**Salmo salar HBA4, Hemoglobin subunit alpha-4**

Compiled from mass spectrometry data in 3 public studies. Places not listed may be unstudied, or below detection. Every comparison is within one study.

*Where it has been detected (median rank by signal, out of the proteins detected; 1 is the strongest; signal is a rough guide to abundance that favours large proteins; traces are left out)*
* blood plasma: rank 110 of 370 (1 study)
* blood serum: rank 120 of 440 (1 study)
* skin mucus: rank 170 of 860 (1 study)